## Large ribosomal subunit protein uL2 (Rpl8), Rattus norvegicus

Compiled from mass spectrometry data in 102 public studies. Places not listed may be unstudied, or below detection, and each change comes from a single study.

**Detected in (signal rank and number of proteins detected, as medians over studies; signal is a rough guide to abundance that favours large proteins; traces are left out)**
cultured neuronal cells	no. 66 of 6300 (1 study)
INS-1 cells	no. 77 of 5000 (1 study)
glomerulus	no. 110 of 6200 (1 study)
submandibular gland	no. 110 of 4700 (1 study)
NR8383 cells	no. 140 of 6000 (1 study)
kidney tubules	no. 170 of 5900 (1 study)
spermatocytes	no. 150 of 4300 (1 study)
thymus	no. 150 of 3800 (1 study)
spermatids	no. 160 of 4200 (1 study)
C6 cells	no. 95 of 1300 (1 study)
RCS cells	no. 170 of 3400 (1 study)
spleen	no. 150 of 2600 (1 study)
bone marrow mesenchymal stromal cells	no. 270 of 7300 (1 study)
Sertoli cells	no. 210 of 4400 (1 study)
testis	no. 220 of 3000 (4 studies, 160 to 350)
INS-1 832/13 cells	no. 220 of 3200 (1 study)
lung	no. 300 of 5100 (3 studies, 240 to 300)
blood	no. 170 of 1400 (1 study)
oligodendrocyte precursor cells	no. 290 of 3400 (1 study)
INS-1E cells	no. 420 of 6300 (2 studies, 200 to 640)
skeletal muscle	no. 270 of 2600 (2 studies, 220 to 320)
kidney	no. 410 of 4000 (6 studies, 250 to 1600)
cardiomyocytes	no. 390 of 3500 (4 studies, 280 to 500)
left ventricle	no. 510 of 5400 (1 study)
cardiac fibroblasts	no. 370 of 2800 (1 study)
atrial cardiomyocytes	no. 470 of 4400 (1 study)
PC12 cells	no. 440 of 3600 (3 studies, 310 to 880)
left atrium	no. 560 of 5600 (1 study)
right atrium	no. 560 of 5700 (1 study)
ependymal cells	no. 250 of 1100 (1 study)
right ventricle	no. 430 of 3200 (2 studies, 400 to 460)
ovary	no. 400 of 2400 (1 study)
liver	no. 470 of 3300 (11 studies, middle half 260 to 620)
tendon	no. 130 of 220 (1 study)
biotube graft	no. 350 of 1600 (1 study)
primary hepatocytes	no. 450 of 2200 (1 study)
prostate	no. 650 of 3900 (1 study)
brain	no. 580 of 3000 (8 studies, middle half 490 to 730)
heart	no. 590 of 3100 (12 studies, middle half 440 to 780)
cardiomyocyte-neuron co-culture	no. 550 of 2500 (1 study)
tibialis anterior muscle	no. 290 of 640 (1 study)
cochlea	no. 520 of 2000 (1 study)
heart primordium	no. 1000 of 7200 (1 study)
medial amygdala	no. 860 of 4500 (1 study)
astrocytes	no. 810 of 3700 (1 study)
primitive heart tube	no. 1200 of 7100 (1 study)
cortical neurons	no. 810 of 3300 (2 studies, 590 to 1000)
heart ventricle	no. 650 of 2100 (1 study)
muscle	no. 580 of 1400 (1 study)
hippocampus	no. 1100 of 4800 (7 studies, 640 to 1700)
bronchoalveolar lavage fluid	no. 520 of 1100 (1 study)
medial prefrontal cortex	no. 1100 of 4500 (1 study)
neurointermediate lobe of pituitary	no. 1400 of 7400 (2 studies, 1200 to 1600)
frontal cortex	no. 1300 of 5800 (2 studies, 1300 to 1400)
colon	no. 780 of 1800 (1 study)
neocortex	no. 1100 of 3300 (1 study)
heart left ventricle	no. 1200 of 3300 (4 studies, 610 to 1700)
nucleus accumbens	no. 1700 of 5900 (2 studies, 1200 to 2300)
spinal cord	no. 1700 of 4900 (3 studies, 460 to 2100)
cerebellar white matter	no. 1700 of 4900 (1 study)
lateral septum	no. 1500 of 3800 (1 study)
trigeminal ganglion	no. 1700 of 4800 (1 study)
cerebellum molecular layer	no. 1800 of 5100 (1 study)

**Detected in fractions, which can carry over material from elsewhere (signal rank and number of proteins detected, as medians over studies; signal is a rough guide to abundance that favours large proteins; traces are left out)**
liver, microsomes	no. 14 of 5400 (1 study)
L6 myoblasts, membranes	no. 110 of 6200 (1 study)
INS-1E cells, membranes	no. 170 of 9300 (1 study)
INS-1E cells, nucleus	no. 170 of 9300 (1 study)
forebrain, nucleus	no. 86 of 850 (1 study)
spermatids, manchette	no. 140 of 1700 (1 study)
cultured neuronal cells, culture medium	no. 270 of 2900 (1 study)
INS-1E cells, cytoplasm	no. 440 of 6800 (1 study)
brain, synaptic vesicles	no. 310 of 3200 (1 study)
right ventricle, mitochondria	no. 370 of 2500 (1 study)
cardiomyocytes, membranes and myofilaments	no. 440 of 1500 (1 study)
hippocampus, synaptosomes	no. 550 of 2100 (1 study)
PC12 cells, culture medium	no. 520 of 1900 (1 study)
frontal cortex, synaptosomes	no. 1800 of 6700 (1 study)

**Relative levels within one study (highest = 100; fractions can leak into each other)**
liver 100, spleen 76, testis 51, skeletal muscle 48, down to brain 26
liver 100, testis 71, kidney 64, brain 46
fractions of INS-1E cells: nucleus 100, membranes 58, whole 47, cytoplasm 33

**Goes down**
ATG5 knockout vs wild type — rat PC12 cells (total cell lysate) — 1.8-fold (n=3)

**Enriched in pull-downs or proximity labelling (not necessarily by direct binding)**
Lys63-ubiquitin pull-down vs control pull-down — pull-downs from primary rat cortical neuron cultures — 5-fold (n=3)

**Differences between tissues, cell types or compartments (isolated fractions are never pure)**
brain vs liver — Rattus norvegicus — 2.2-fold lower (n=3)
defect callus with scaffold vs contralateral bone, diabetic rats, 21 days — femoral bone tissue of rats — 2-fold higher (n=4)
cytoplasm vs total lysate — Rattus norvegicus INS-1E cells — 2.1-fold lower (n=3)
nucleus vs total lysate — Rattus norvegicus INS-1E cells — 2-fold higher (n=3)
kidney vs liver — Rattus norvegicus — 1.7-fold lower (n=3)
liver vs brain — Rattus norvegicus — 3.6-fold higher (n=8, technical repeats)
lung vs kidney — Rattus norvegicus — 1.6-fold lower (n=4)
skeletal muscle vs liver, both fresh frozen — Rattus norvegicus — 4.1-fold lower (n=4)
right atrium vs right ventricle — heart tissue of rats — 1.6-fold lower (n=3)
testis vs liver, both fresh frozen — Rattus norvegicus — 1.8-fold lower (n=4)